# LSM1A – Sm-like protein LSM1A, Arabidopsis thaliana

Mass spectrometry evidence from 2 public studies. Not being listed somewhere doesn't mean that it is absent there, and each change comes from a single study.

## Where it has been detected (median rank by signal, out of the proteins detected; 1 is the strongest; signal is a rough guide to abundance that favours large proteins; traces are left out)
- seedling	#3500 of 5000 (1 study)

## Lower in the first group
- 72 h white light vs 0 h (etiolated), in whole seedlings of Arabidopsis thaliana Col-0 grown 3 days in the dark: 1.9-fold (n=3)
- nitrogen starvation vs control with nitrogen, in atg8 nine-gene mutant, in Arabidopsis thaliana plants: 1.7-fold (n=4)